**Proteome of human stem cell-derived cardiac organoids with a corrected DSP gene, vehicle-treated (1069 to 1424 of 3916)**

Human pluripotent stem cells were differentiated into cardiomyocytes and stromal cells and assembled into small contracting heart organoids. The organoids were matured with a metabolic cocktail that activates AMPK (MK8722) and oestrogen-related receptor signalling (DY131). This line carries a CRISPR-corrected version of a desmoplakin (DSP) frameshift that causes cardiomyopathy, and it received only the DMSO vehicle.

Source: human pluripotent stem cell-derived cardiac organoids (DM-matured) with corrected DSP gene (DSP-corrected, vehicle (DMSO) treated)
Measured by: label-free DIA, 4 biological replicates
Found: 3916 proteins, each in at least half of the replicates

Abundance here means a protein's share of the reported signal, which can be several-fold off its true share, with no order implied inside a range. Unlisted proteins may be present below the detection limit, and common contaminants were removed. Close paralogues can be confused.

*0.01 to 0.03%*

| symbol | accession | protein |
| --- | --- | --- |
| AAK1/BMP2K | Q2M2I8 | AP2-associated protein kinase 1 |
| AARS1 | P49588 | Alanine--tRNA ligase, cytoplasmic |
| AASS | Q9UDR5 | Alpha-aminoadipic semialdehyde synthase, mitochondrial |
| ABCE1 | P61221 | ATP-binding cassette sub-family E member 1 |
| ACAA1 | P09110 | 3-ketoacyl-CoA thiolase, peroxisomal |
| ACAD9 | Q9H845 | Complex I assembly factor ACAD9, mitochondrial |
| ACIN1 | Q9UKV3 | Apoptotic chromatin condensation inducer in the nucleus |
| ACO1 | P21399 | Cytoplasmic aconitate hydratase |
| ACSL1 | P33121 | Long-chain-fatty-acid--CoA ligase 1 |
| ACSL3 | O95573 | Fatty acid CoA ligase Acsl3 |
| ACSS3 | Q9H6R3 | Acyl-CoA synthetase short-chain family member 3, mitochondrial |
| ADPRS | Q9NX46 | ADP-ribosylhydrolase ARH3 |
| AGPS | O00116 | Alkyldihydroxyacetonephosphate synthase, peroxisomal |
| AIMP1 | Q12904 | Aminoacyl tRNA synthase complex-interacting multifunctional protein 1 |
| ALDH18A1 | P54886 | Delta-1-pyrroline-5-carboxylate synthase |
| ALDH1A1 | P00352 | Aldehyde dehydrogenase 1A1 |
| ANXA1 | P04083 | Annexin A1 |
| AP2S1 | P53680 | AP-2 complex subunit sigma |
| APEH | P13798 | Acylamino-acid-releasing enzyme |
| ARL6IP4 | Q66PJ3 | ADP-ribosylation factor-like protein 6-interacting protein 4 |
| ARPC5L | Q9BPX5 | Actin-related protein 2/3 complex subunit 5-like protein |
| ASPH | Q12797 | Aspartyl/asparaginyl beta-hydroxylase |
| ATXN10 | Q9UBB4 | Ataxin-10 |
| BCKDHB | P21953 | 2-oxoisovalerate dehydrogenase subunit beta, mitochondrial |
| BCL2L13 | Q9BXK5 | Bcl-2-like protein 13 |
| BDH2 | Q9BUT1 | Dehydrogenase/reductase SDR family member 6 |
| BLVRA | P53004 | Biliverdin reductase A |
| BLVRB | P30043 | Flavin reductase (NADPH) |
| BUB3 | O43684 | Mitotic checkpoint protein BUB3 |
| CADM1 | Q9BY67 | Cell adhesion molecule 1 |
| CAPN2 | P17655 | Calpain-2 catalytic subunit |
| CAT | P04040 | Catalase |
| CAV1 | Q03135 | Caveolin-1 |
| CD81 | P60033 | CD81 antigen |
| CDV3 | Q9UKY7 | Protein CDV3 homolog |
| CHD4 | Q14839 | Chromodomain-helicase-DNA-binding protein 4 |
| CHMP4B | Q9H444 | Charged multivesicular body protein 4b |
| CIAPIN1 | Q6FI81 | Anamorsin |
| CISD2 | Q8N5K1 | CDGSH iron-sulfur domain-containing protein 2 |
| CLTB | P09497 | Clathrin light chain B |
| COA3 | Q9Y2R0 | Cytochrome c oxidase assembly factor 3 homolog, mitochondrial |
| COL5A1 | P20908 | Collagen alpha-1(V) chain |
| COL6A3 | P12111 | Collagen alpha-3(VI) chain |
| COPB2 | P35606 | Coatomer subunit beta' |
| COPS2 | P61201 | COP9 signalosome complex subunit 2 |
| CORO1C | Q9ULV4 | Coronin-1C |
| CPT2 | P23786 | Carnitine O-palmitoyltransferase 2, mitochondrial |
| CSE1L | P55060 | Exportin-2 |
| CSK | P41240 | Tyrosine-protein kinase CSK |
| CSNK2B | P67870 | Casein kinase II subunit beta |
| CSRP1 | P21291 | Cysteine and glycine-rich protein 1 |
| CTBP1 | Q13363 | C-terminal-binding protein 1 |
| CYRIB | Q9NUQ9 | CYFIP-related Rac1 interactor B |
| DAG1 | Q14118 | Dystroglycan 1 |
| DAP3 | P51398 | Small ribosomal subunit protein mS29 |
| DARS2 | Q6PI48 | Aspartate--tRNA ligase, mitochondrial |
| DCTN1 | Q14203 | Dynactin subunit 1 |
| DCXR | Q7Z4W1 | L-xylulose reductase |
| DDB1 | Q16531 | DNA damage-binding protein 1 |
| DDX5 | P17844 | Probable ATP-dependent RNA helicase DDX5 |
| DDX6 | P26196 | Probable ATP-dependent RNA helicase DDX6 |
| DHCR7 | Q9UBM7 | 7-dehydrocholesterol reductase |
| DHX30 | Q7L2E3 | ATP-dependent RNA helicase DHX30 |
| DNAJA2 | O60884 | DnaJ homolog subfamily A member 2 |
| DPY30 | Q9C005 | Protein dpy-30 homolog |
| DPYSL4 | O14531 | Dihydropyrimidinase-related protein 4 |
| DSG2 | Q14126 | Desmoglein-2 |
| DUT | P33316 | Deoxyuridine 5'-triphosphate nucleotidohydrolase, mitochondrial |
| EIF1AY/EIF1AX | O14602 | Eukaryotic translation initiation factor 1A, Y-chromosomal |
| EIF2S1 | P05198 | Eukaryotic translation initiation factor 2 subunit 1 |
| EIF3E | P60228 | Eukaryotic translation initiation factor 3 subunit E |
| EIF3F | O00303 | Eukaryotic translation initiation factor 3 subunit F |
| EIF3L | Q9Y262 | Eukaryotic translation initiation factor 3 subunit L |
| EIF4A2 | Q14240 | Eukaryotic initiation factor 4A-II |
| EIF6 | P56537 | Eukaryotic translation initiation factor 6 |
| ENOPH1 | Q9UHY7 | Enolase-phosphatase E1 |
| ERLIN2 | O94905 | Erlin-2 |
| ESYT1 | Q9BSJ8 | Extended synaptotagmin-1 |
| ETFDH | Q16134 | Electron transfer flavoprotein-ubiquinone oxidoreductase, mitochondrial |
| ETHE1 | O95571 | Persulfide dioxygenase ETHE1, mitochondrial |
| FARSA | Q9Y285 | Phenylalanine--tRNA ligase alpha subunit |
| FARSB | Q9NSD9 | Phenylalanine--tRNA ligase beta subunit |
| FEN1 | P39748 | Flap endonuclease 1 |
| FGG | P02679 | Fibrinogen gamma chain |
| FILIP1 | Q7Z7B0 | Filamin-A-interacting protein 1 |
| FKBP4 | Q02790 | Peptidyl-prolyl cis-trans isomerase FKBP4 |
| FKBP9 | O95302 | Peptidyl-prolyl cis-trans isomerase FKBP9 |
| FLOT2 | Q14254 | Flotillin-2 |
| FMOD | Q06828 | Fibromodulin |
| FUNDC2 | Q9BWH2 | FUN14 domain-containing protein 2 |
| FXYD6 | Q9H0Q3 | FXYD domain-containing ion transport regulator 6 |
| GART | P22102 | Trifunctional purine biosynthetic protein adenosine-3 |
| GBE1 | Q04446 | 1,4-alpha-glucan-branching enzyme |
| GFM1 | Q96RP9 | Elongation factor G, mitochondrial |
| GLRX5 | Q86SX6 | Glutaredoxin-related protein 5, mitochondrial |
| GNA11 | P29992 | Guanine nucleotide-binding protein subunit alpha-11 |
| GNAI3 | P08754 | Guanine nucleotide-binding protein G(i) subunit alpha-3 |
| GNB2 | P62879 | Guanine nucleotide-binding protein G(I)/G(S)/G(T) subunit beta-2 |
| GNPDA1/GNPDA2 | P46926 | Glucosamine-6-phosphate deaminase 1 |
| GPS1 | Q13098 | COP9 signalosome complex subunit 1 |
| GTF2I | P78347 | General transcription factor II-I |
| GTPBP3 | Q969Y2 | 5-taurinomethyluridine-[tRNA] synthase subunit GTPB3, mitochondrial |
| HDGFL2 | Q7Z4V5 | Hepatoma-derived growth factor-related protein 2 |
| HDHD3 | Q9BSH5 | Haloacid dehalogenase-like hydrolase domain-containing protein 3 |
| HEXA | P06865 | Beta-hexosaminidase subunit alpha |
| HK2 | P52789 | Hexokinase-2 |
| HTATSF1 | O43719 | 17S U2 SnRNP complex component HTATSF1 |
| HTRA2/HTRA3 | O43464 | Serine protease HTRA2, mitochondrial |
| HUWE1 | Q7Z6Z7 | E3 ubiquitin-protein ligase HUWE1 |
| IDUA | P35475 | Alpha-L-iduronidase |
| IPO7 | O95373 | Importin-7 |
| ITGA7 | Q13683 | Integrin alpha-7 |
| ITPA | Q9BY32 | Inosine triphosphate pyrophosphatase |
| JPH2 | Q9BR39 | Junctophilin-2 |
| JPT2 | Q9H910 | Jupiter microtubule associated homolog 2 |
| KARS1 | Q15046 | Lysine--tRNA ligase |
| KPNA2 | P52292 | Importin subunit alpha-1 |
| LAMA4 | Q16363 | Laminin subunit alpha-4 |
| LAMP2 | P13473 | Lysosome-associated membrane glycoprotein 2 |
| LETM1 | O95202 | Mitochondrial proton/calcium exchanger protein |
| LSM3 | P62310 | U6 snRNA-associated Sm-like protein LSm3 |
| LUC7L/LUC7L2 | Q9NQ29 | Putative RNA-binding protein Luc7-like 1 |
| MARCKS | P29966 | Myristoylated alanine-rich C-kinase substrate |
| MCCC1 | Q96RQ3 | Methylcrotonoyl-CoA carboxylase subunit alpha, mitochondrial |
| MCM3 | P25205 | DNA replication licensing factor MCM3 |
| MCM4 | P33991 | DNA replication licensing factor MCM4 |
| MCM6 | Q14566 | DNA replication licensing factor MCM6 |
| MCTS1/MCTS2 | Q9ULC4 | Malignant T-cell-amplified sequence 1 |
| MECP2 | P51608 | Methyl-CpG-binding protein 2 |
| MPC1 | Q9Y5U8 | Mitochondrial pyruvate carrier 1 |
| MPC2 | O95563 | Mitochondrial pyruvate carrier 2 |
| MPST | P25325 | 3-mercaptopyruvate sulfurtransferase |
| MRPL15 | Q9P015 | Large ribosomal subunit protein uL15m |
| MRPL23 | Q16540 | Large ribosomal subunit protein uL23m |
| MRPL40 | Q9NQ50 | Large ribosomal subunit protein mL40 |
| MRPL46 | Q9H2W6 | Large ribosomal subunit protein mL46 |
| MRPL49 | Q13405 | Large ribosomal subunit protein mL49 |
| MRPS14 | O60783 | Small ribosomal subunit protein uS14m |
| MRPS16 | Q9Y3D3 | Small ribosomal subunit protein bS16m |
| MRPS34 | P82930 | Small ribosomal subunit protein mS34 |
| MRPS7 | Q9Y2R9 | Small ribosomal subunit protein uS7m |
| MSH6 | P52701 | DNA mismatch repair protein Msh6 |
| MSI2 | Q96DH6 | RNA-binding protein Musashi homolog 2 |
| MTA1 | Q13330 | Metastasis-associated protein MTA1 |
| MTAP | Q13126 | S-methyl-5'-thioadenosine phosphorylase |
| MYADM | Q96S97 | Myeloid-associated differentiation marker |
| MYH3 | P11055 | Myosin-3 |
| NAE1 | Q13564 | NEDD8-activating enzyme E1 regulatory subunit |
| NDRG2 | Q9UN36 | Protein NDRG2 |
| NDUFA2 | O43678 | NADH dehydrogenase [ubiquinone] 1 alpha subcomplex subunit 2 |
| NDUFA3 | O95167 | NADH dehydrogenase [ubiquinone] 1 alpha subcomplex subunit 3 |
| NDUFA6 | P56556 | NADH dehydrogenase [ubiquinone] 1 alpha subcomplex subunit 6 |
| NDUFB7 | P17568 | NADH dehydrogenase [ubiquinone] 1 beta subcomplex subunit 7 |
| NDUFS4 | O43181 | NADH dehydrogenase [ubiquinone] iron-sulfur protein 4, mitochondrial |
| NDUFS6 | O75380 | NADH dehydrogenase [ubiquinone] iron-sulfur protein 6, mitochondrial |
| NDUFV3 | P56181 | NADH dehydrogenase [ubiquinone] flavoprotein 3, mitochondrial |
| NEDD8 | Q15843 | Ubiquitin-like protein NEDD8 |
| NEK7 | Q8TDX7 | Serine/threonine-protein kinase Nek7 |
| NIPSNAP3B | Q9BS92 | Protein NipSnap homolog 3B |
| NIT1 | Q86X76 | Deaminated glutathione amidase |
| NME3 | Q13232 | Nucleoside diphosphate kinase 3 |
| NRAS/HRAS | P01111 | GTPase NRas |
| NSF | P46459 | Vesicle-fusing ATPase |
| NSFL1C | Q9UNZ2 | NSFL1 cofactor p47 |
| NT5C2 | P49902 | Cytosolic purine 5'-nucleotidase |
| NUCB1 | Q02818 | Nucleobindin-1 |
| NUDT4B/NUDT4 | A0A024RBG1 | Diphosphoinositol polyphosphate phosphohydrolase NUDT4B |
| NUP210 | Q8TEM1 | Nuclear pore membrane glycoprotein 210 |
| NXN | Q6DKJ4 | Nucleoredoxin |
| OCIAD1 | Q9NX40 | OCIA domain-containing protein 1 |
| OLA1 | Q9NTK5 | Obg-like ATPase 1 |
| PABPC4 | Q13310 | Polyadenylate-binding protein 4 |
| PALLD | Q8WX93 | Palladin |
| PANK4 | Q9NVE7 | 4'-phosphopantetheine phosphatase |
| PBXIP1 | Q96AQ6 | Pre-B-cell leukemia transcription factor-interacting protein 1 |
| PCYOX1 | Q9UHG3 | Prenylcysteine oxidase 1 |
| PDCD6 | O75340 | Programmed cell death protein 6 |
| PDCD6IP | Q8WUM4 | Programmed cell death 6-interacting protein |
| PDHX | O00330 | Pyruvate dehydrogenase protein X component, mitochondrial |
| PFDN4 | Q9NQP4 | Prefoldin subunit 4 |
| PGM2 | Q96G03 | Phosphopentomutase |
| PGP | A6NDG6 | Glycerol-3-phosphate phosphatase |
| POLR2A | P24928 | DNA-directed RNA polymerase II subunit RPB1 |
| PON2 | Q15165 | Serum paraoxonase/arylesterase 2 |
| POSTN | Q15063 | Periostin |
| PPA1 | Q15181 | Inorganic pyrophosphatase |
| PPIF | P30405 | Peptidyl-prolyl cis-trans isomerase F, mitochondrial |
| PPIL1 | Q9Y3C6 | Peptidyl-prolyl cis-trans isomerase-like 1 |
| PPP1R12C | Q9BZL4 | Protein phosphatase 1 regulatory subunit 12C |
| PPP2R2A | P63151 | Serine/threonine-protein phosphatase 2A 55 kDa regulatory subunit B alpha isoform |
| PPP3CB/PPP3CC/PPP3CA | P16298 | Serine/threonine-protein phosphatase 2B catalytic subunit beta isoform |
| PPP5C | P53041 | Serine/threonine-protein phosphatase 5 |
| PRPS1L1/PRPS2/PRPS1 | P21108 | Ribose-phosphate pyrophosphokinase 3 |
| PSMB4 | P28070 | Proteasome subunit beta type-4 |
| PSMB7 | Q99436 | Proteasome subunit beta type-7 |
| PSMD1 | Q99460 | 26S proteasome non-ATPase regulatory subunit 1 |
| PSMD11 | O00231 | 26S proteasome non-ATPase regulatory subunit 11 |
| PSMD14 | O00487 | 26S proteasome non-ATPase regulatory subunit 14 |
| PSMD6 | Q15008 | 26S proteasome non-ATPase regulatory subunit 6 |
| PSMD8 | P48556 | 26S proteasome non-ATPase regulatory subunit 8 |
| PUF60 | Q9UHX1 | Poly(U)-binding-splicing factor PUF60 |
| PURB | Q96QR8 | Transcriptional regulator protein Pur-beta |
| PYGL | P06737 | Glycogen phosphorylase, liver form |
| RAB1A | P62820 | Ras-related protein Rab-1A |
| RBFOX2 | O43251 | RNA binding protein fox-1 homolog 2 |
| RBM14 | Q96PK6 | RNA-binding protein 14 |
| RBM8A | Q9Y5S9 | RNA-binding protein 8A |
| RBP1 | P09455 | Retinol-binding protein 1 |
| RBPMS2 | Q6ZRY4 | RNA-binding protein with multiple splicing 2 |
| RCC2 | Q9P258 | Protein RCC2 |
| RPA1 | P27694 | Replication protein A 70 kDa DNA-binding subunit |
| RPA3 | P35244 | Replication protein A 14 kDa subunit |
| RPL21 | P46778 | Large ribosomal subunit protein eL21 |
| RPL35A | P18077 | Large ribosomal subunit protein eL33 |
| RPL38 | P63173 | Large ribosomal subunit protein eL38 |
| RPS15 | P62841 | Small ribosomal subunit protein uS19 |
| RTCA | O00442 | RNA 3'-terminal phosphate cyclase |
| RTCB | Q9Y3I0 | RNA-splicing ligase RtcB homolog |
| RTN3 | O95197 | Reticulon-3 |
| RYR2 | Q92736 | Ryanodine receptor 2 |
| S100A4 | P26447 | Protein S100-A4 |
| SAP18 | O00422 | Histone deacetylase complex subunit SAP18 |
| SAR1B | Q9Y6B6 | Small COPII coat GTPase SAR1B |
| SCO1 | O75880 | Protein SCO1 homolog, mitochondrial |
| SEC23IP | Q9Y6Y8 | SEC23-interacting protein |
| SEMA3C | Q99985 | Semaphorin-3C |
| SEPHS1 | P49903 | Selenide, water dikinase 1 |
| SEPTIN6 | Q14141 | Septin-6 |
| SERPINB9 | P50453 | Serpin B9 |
| SF3B1 | O75533 | Splicing factor 3B subunit 1 |
| SF3B2 | Q13435 | Splicing factor 3B subunit 2 |
| SFXN3 | Q9BWM7 | Sideroflexin-3 |
| SLC16A1 | P53985 | Monocarboxylate transporter 1 |
| SLC25A1 | P53007 | Tricarboxylate transport protein, mitochondrial |
| SMPX | Q9UHP9 | Small muscular protein |
| SMS | P52788 | Spermine synthase |
| SMU1 | Q2TAY7 | WD40 repeat-containing protein SMU1 |
| SNRNP200 | O75643 | U5 small nuclear ribonucleoprotein 200 kDa helicase |
| SNRPB/SNRPN | P14678 | Small nuclear ribonucleoprotein-associated proteins B and B' |
| SNX1/SNX2 | Q13596 | Sorting nexin-1 |
| SNX3 | O60493 | Sorting nexin-3 |
| SORBS3 | O60504 | Vinexin |
| SORD | Q00796 | Sorbitol dehydrogenase |
| SPCS2 | Q15005 | Signal peptidase complex subunit 2 |
| SRPX2 | O60687 | Sushi repeat-containing protein SRPX2 |
| SRR | Q9GZT4 | Serine racemase |
| SRRT | Q9BXP5 | Serrate RNA effector molecule homolog |
| SRSF6 | Q13247 | Serine/arginine-rich splicing factor 6 |
| SSRP1 | Q08945 | FACT complex subunit SSRP1 |
| STAT3 | P40763 | Signal transducer and activator of transcription 3 |
| STRAP | Q9Y3F4 | Serine-threonine kinase receptor-associated protein |
| STRN | O43815 | Striatin |
| STX7 | O15400 | Syntaxin-7 |
| SUN1 | O94901 | SUN domain-containing protein 1 |
| SUPT16H | Q9Y5B9 | FACT complex subunit SPT16 |
| TECR | Q9NZ01 | Very-long-chain enoyl-CoA reductase |
| TFAM | Q00059 | Transcription factor A, mitochondrial |
| TGFB1I1 | O43294 | Transforming growth factor beta-1-induced transcript 1 protein |
| THBS1 | P07996 | Thrombospondin-1 |
| THRAP3 | Q9Y2W1 | Thyroid hormone receptor-associated protein 3 |
| THSD4 | Q6ZMP0 | Thrombospondin type-1 domain-containing protein 4 |
| TIMM44 | O43615 | Mitochondrial import inner membrane translocase subunit TIM44 |
| TMED5 | Q9Y3A6 | Transmembrane emp24 domain-containing protein 5 |
| TMED9 | Q9BVK6 | Transmembrane emp24 domain-containing protein 9 |
| TMEM205 | Q6UW68 | Transmembrane protein 205 |
| TNC | P24821 | Tenascin |
| TNPO1 | Q92973 | Transportin-1 |
| TNS1 | Q9HBL0 | Tensin-1 |
| TOP1 | P11387 | DNA topoisomerase 1 |
| TOP2B | Q02880 | DNA topoisomerase 2-beta |
| TP53BP1 | Q12888 | TP53-binding protein 1 |
| TPD52L2 | O43399 | Tumor protein D54 |
| TPM2 | P07951 | Tropomyosin beta chain |
| TPP2 | P29144 | Tripeptidyl-peptidase 2 |
| TRA2A | Q13595 | Transformer-2 protein homolog alpha |
| TRIM24 | O15164 | Transcription intermediary factor 1-alpha |
| TSN | Q15631 | Translin |
| TSTD1 | Q8NFU3 | Thiosulfate:glutathione sulfurtransferase |
| TXN2 | Q99757 | Thioredoxin, mitochondrial |
| TXNDC5 | Q8NBS9 | Thioredoxin domain-containing protein 5 |
| TXNL1 | O43396 | Thioredoxin-like protein 1 |
| U2SURP | O15042 | U2 snRNP-associated SURP motif-containing protein |
| UBA3 | Q8TBC4 | NEDD8-activating enzyme E1 catalytic subunit |
| UBE2E2/UBE2E3/UBE2E1 | Q96LR5 | Ubiquitin-conjugating enzyme E2 E2 |
| UBE2K | P61086 | Ubiquitin-conjugating enzyme E2 K |
| UBTF | P17480 | Nucleolar transcription factor 1 |
| UCHL3 | P15374 | Ubiquitin carboxyl-terminal hydrolase isozyme L3 |
| UFD1 | Q92890 | Ubiquitin recognition factor in ER-associated degradation protein 1 |
| UFM1 | P61960 | Ubiquitin-fold modifier 1 |
| UGGT1 | Q9NYU2 | UDP-glucose:glycoprotein glucosyltransferase 1 |
| UPF1 | Q92900 | Regulator of nonsense transcripts 1 |
| USO1 | O60763 | General vesicular transport factor p115 |
| USP14 | P54578 | Ubiquitin carboxyl-terminal hydrolase 14 |
| VAMP3 | Q15836 | Vesicle-associated membrane protein 3 |
| VBP1 | P61758 | Prefoldin subunit 3 |
| VPS26A | O75436 | Vacuolar protein sorting-associated protein 26A |
| VPS35 | Q96QK1 | Vacuolar protein sorting-associated protein 35 |
| YARS1 | P54577 | Tyrosine--tRNA ligase, cytoplasmic |
| ZNF207 | O43670 | BUB3-interacting and GLEBS motif-containing protein ZNF207 |

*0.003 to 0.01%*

| gene name | accession | name |
| --- | --- | --- |
| ACADSB | P45954 | Short/branched chain specific acyl-CoA dehydrogenase, mitochondrial |
| AKAP13 | Q12802 | A-kinase anchor protein 13 |
| ARCN1 | P48444 | Coatomer subunit delta |
| ARMCX2 | Q7L311 | Armadillo repeat-containing X-linked protein 2 |
| ATAD1 | Q8NBU5 | Outer mitochondrial transmembrane helix translocase |
| ATP6V1B2 | P21281 | V-type proton ATPase subunit B, brain isoform |
| CAST | P20810 | Calpastatin |
| CDC37 | Q16543 | Hsp90 co-chaperone Cdc37 |
| CLTA | P09496 | Clathrin light chain A |
| CNN3 | Q15417 | Calponin-3 |
| COPS3 | Q9UNS2 | COP9 signalosome complex subunit 3 |
| COPS6 | Q7L5N1 | COP9 signalosome complex subunit 6 |
| COPS8 | Q99627 | COP9 signalosome complex subunit 8 |
| CYP51A1 | Q16850 | Lanosterol 14-alpha demethylase |
| DDX23 | Q9BUQ8 | Probable ATP-dependent RNA helicase DDX23 |
| DNPH1 | O43598 | 5-hydroxymethyl-dUMP N-hydrolase |
| DYNC1LI2 | O43237 | Cytoplasmic dynein 1 light intermediate chain 2 |
| EIF3M | Q7L2H7 | Eukaryotic translation initiation factor 3 subunit M |
| EPM2AIP1 | Q7L775 | EPM2A-interacting protein 1 |
| FBLN1 | P23142 | Fibulin-1 |
| FBN1 | P35555 | Fibrillin-1 |
| FLII | Q13045 | Protein flightless-1 homolog |
| GTPBP1 | O00178 | GTP-binding protein 1 |
| HDLBP | Q00341 | Vigilin |
| LAMP1 | P11279 | Lysosome-associated membrane glycoprotein 1 |
| LLGL1 | Q15334 | Lethal(2) giant larvae protein homolog 1 |
| LSM8 | O95777 | U6 snRNA-associated Sm-like protein LSm8 |
| MICOS13 | Q5XKP0 | MICOS complex subunit MIC13 |
| MYLK3 | Q32MK0 | Myosin light chain kinase 3 |
| NPEPL1 | Q8NDH3 | Probable aminopeptidase NPEPL1 |
| NUBP1 | P53384 | Cytosolic Fe-S cluster assembly factor NUBP1 |
| NUDC | Q9Y266 | Nuclear migration protein nudC |
| OBSL1 | O75147 | Obscurin-like protein 1 |
| P4HA1 | P13674 | Prolyl 4-hydroxylase subunit alpha-1 |
| PCNA | P12004 | Proliferating cell nuclear antigen |
| PDK2 | Q15119 | [Pyruvate dehydrogenase (acetyl-transferring)] kinase isozyme 2, mitochondrial |
| PGAM5 | Q96HS1 | Serine/threonine-protein phosphatase PGAM5, mitochondrial |
| PPP1R14B | Q96C90 | Protein phosphatase 1 regulatory subunit 14B |
| PPP1R2B/PPP1R2 | Q6NXS1 | Protein phosphatase inhibitor 2 family member B |
| PSMD4/PIPSL | P55036 | 26S proteasome non-ATPase regulatory subunit 4 |
| PTBP2 | Q9UKA9 | Polypyrimidine tract-binding protein 2 |
| RBM24 | Q9BX46 | RNA-binding protein 24 |
| RPRD1B | Q9NQG5 | Regulation of nuclear pre-mRNA domain-containing protein 1B |
| SLC2A14/SLC2A3 | Q8TDB8 | Solute carrier family 2, facilitated glucose transporter member 14 |
| SRI | P30626 | Sorcin |
| SRP68 | Q9UHB9 | Signal recognition particle subunit SRP68 |
| SRPRB | Q9Y5M8 | Signal recognition particle receptor subunit beta |
| SUGT1 | Q9Y2Z0 | Protein SGT1 homolog |
| SYNPO2 | Q9UMS6 | Synaptopodin-2 |
| TBCD | Q9BTW9 | Tubulin-specific chaperone D |
| TMED4 | Q7Z7H5 | Transmembrane emp24 domain-containing protein 4 |
| TMX3 | Q96JJ7 | Protein disulfide-isomerase TMX3 |
| TOLLIP | Q9H0E2 | Toll-interacting protein |
| UBXN1 | Q04323 | UBX domain-containing protein 1 |
| UCHL5 | Q9Y5K5 | Ubiquitin carboxyl-terminal hydrolase isozyme L5 |
| USP28 | Q96RU2 | Ubiquitin carboxyl-terminal hydrolase 28 |
| WARS1 | P23381 | Tryptophan--tRNA ligase, cytoplasmic |